Erap1, Endoplasmic reticulum aminopeptidase 1 in Rattus norvegicus [Q9JJ22]

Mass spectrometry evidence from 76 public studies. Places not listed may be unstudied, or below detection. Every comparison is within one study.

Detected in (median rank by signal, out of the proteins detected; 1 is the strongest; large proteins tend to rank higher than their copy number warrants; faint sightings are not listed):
• Sertoli cells: no. 290 of 4400 (1 study)
• neurointermediate lobe of pituitary: no. 510 of 7400 (2 studies, 380 to 640)
• prostate: no. 470 of 3900 (1 study)
• cardiomyocyte-neuron co-culture: no. 400 of 2500 (1 study)
• INS-1E cells: no. 720 of 6300 (2 studies, 480 to 960)
• INS-1 832/13 cells: no. 600 of 3200 (1 study)
• astrocytes: no. 820 of 3700 (1 study)
• NR8383 macrophages: no. 510 of 1300 (1 study)
• R28 cells: no. 960 of 4200 (1 study)
• cultured neuronal cells: no. 1200 of 6300 (1 study)
• lung: no. 1200 of 5100 (3 studies, 920 to 1500)
• C6 cells: no. 630 of 1300 (1 study)
• oligodendrocyte precursor cells: no. 1000 of 3400 (1 study)
• cardiomyocytes: no. 1000 of 3500 (4 studies, 900 to 2500)
• cardiac fibroblasts: no. 970 of 2800 (1 study)
• NR8383 cells: no. 1100 of 3700 (2 studies, 500 to 1700)
• ovary: no. 1000 of 2400 (1 study)
• right atrium: no. 1600 of 5700 (1 study)
• left atrium: no. 1600 of 5600 (1 study)
• PC12 cells: no. 1300 of 3700 (2 studies, 770 to 1900)
• liver: no. 1200 of 3100 (12 studies, middle half 970 to 1400)
• thymus: no. 1400 of 3800 (1 study)
• lateral septum: no. 1400 of 3800 (1 study)
• INS-1 cells: no. 1700 of 5000 (1 study)
• atrial cardiomyocytes: no. 1600 of 4400 (1 study)
• spleen: no. 1200 of 2600 (1 study)
• frontal cortex: no. 2000 of 6700 (1 study)
• submandibular gland: no. 1700 of 4700 (1 study)
• skeletal muscle: no. 1400 of 3400 (1 study)
• RCS cells: no. 1500 of 3400 (1 study)
• colon: no. 1100 of 1800 (1 study)
• left ventricle: no. 1900 of 5400 (1 study)
• heart: no. 1900 of 5500 (4 studies, 1800 to 2400)
• bone marrow mesenchymal stromal cells: no. 2200 of 7300 (1 study)
• right ventricle: no. 1900 of 5300 (1 study)
• cochlea: no. 1200 of 2000 (1 study)
• kidney: no. 2300 of 6200 (4 studies, 1700 to 3100)
• heart ventricle: no. 1400 of 2100 (1 study)
• spinal cord: no. 2200 of 5500 (4 studies, 2100 to 3900)
• heart left ventricle: no. 1800 of 3400 (3 studies, 1500 to 2200)
• primary hepatocytes: no. 1400 of 2200 (1 study)
• spermatocytes: no. 2000 of 4300 (1 study)
• glomerulus: no. 2600 of 6200 (1 study)
• spermatids: no. 2200 of 4200 (1 study)
• testis: no. 2000 of 3000 (4 studies, 1700 to 3100)
• trigeminal ganglion: no. 2600 of 4800 (1 study)
• kidney tubules: no. 2900 of 5900 (1 study)
• hippocampus: no. 3500 of 8000 (3 studies, 2200 to 4300)
• cerebellar white matter: no. 3100 of 4900 (1 study)
• cerebellum molecular layer: no. 3200 of 5100 (1 study)
• primitive heart tube: no. 4200 of 7100 (1 study)
• heart primordium: no. 4900 of 7200 (1 study)

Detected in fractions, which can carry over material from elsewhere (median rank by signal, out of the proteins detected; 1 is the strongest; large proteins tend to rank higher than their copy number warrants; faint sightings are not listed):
• INS-1E cells, membranes: no. 460 of 9300 (1 study)
• cardiomyocytes, membranes and myofilaments: no. 350 of 1500 (1 study)
• liver, microsomes: no. 890 of 5400 (1 study)
• L6 myoblasts, membranes: no. 1200 of 6200 (1 study)
• frontal cortex, synaptosomes: no. 1700 of 6700 (1 study)
• INS-1E cells, nucleus: no. 2300 of 9300 (1 study)

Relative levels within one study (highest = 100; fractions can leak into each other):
• lung 100, skeletal muscle 99, kidney 67, testis 38
• microvascular fragment spheroids 100, tumor cell spheroids 63, angiotumoroids 30
• fractions of INS-1E cells: membranes 100, whole 43, nucleus 14, cytoplasm 2

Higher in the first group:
• hypoxia-ischemia with placebo vs sham surgery [right brain hemisphere of postnatal day 7 Wistar rat pups]: 2.2× (n=12)
• TNBS-induced ulcerative colitis vs untreated control [colon tissue of rats]: 1.5× (n=3)
• Tbx18 transduction vs GFP transduction [neonatal rat ventricular myocytes in culture]: 1.8× (n=5)

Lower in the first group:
• angiotumoroid (tumor cells plus microvascular fragments) vs tumor cell spheroid [angiotumoroids of primary rat breast tumor cells co-cultured with adipose-derived microvascular fragments in low-attachment culture vs spheroids of primary rat breast tumor cells grown in low-attachment culture]: 2.1× (n=4)
• angiotumoroid (tumor cells plus microvascular fragments) vs microvascular fragment spheroid [angiotumoroids of primary rat breast tumor cells co-cultured with adipose-derived microvascular fragments in low-attachment culture vs spheroids of rat adipose-derived microvascular fragments grown in low-attachment culture]: 3.1× (n=4)
• thapsigargin 200 nM (16 h) vs untreated [rat INS-1E insulinoma cells]: 4.8× (n=2)
• thapsigargin 200 nM (24 h) vs untreated [rat INS-1E insulinoma cells]: 5.4× (n=2)

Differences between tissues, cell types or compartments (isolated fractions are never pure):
• defect callus with scaffold vs contralateral bone, diabetic rats, 21 days [femoral bone tissue of rats]: 1.3× lower (n=4)
• cytoplasm vs total lysate [Rattus norvegicus INS-1E cells]: 21× lower (n=3)
• membrane fraction vs total lysate [Rattus norvegicus INS-1E cells]: 1.8× higher (n=3)
• nucleus vs total lysate [Rattus norvegicus INS-1E cells]: 3.1× lower (n=3)
• liver vs brain [Rattus norvegicus]: 3.9× higher (n=8, technical repeats)
• leg muscle vs kidney [Rattus norvegicus]: 1.6× higher (n=4)
• testis vs liver, both fresh frozen [Rattus norvegicus]: 2.6× lower (n=4)
• testis vs kidney [Rattus norvegicus]: 1.7× lower (n=4)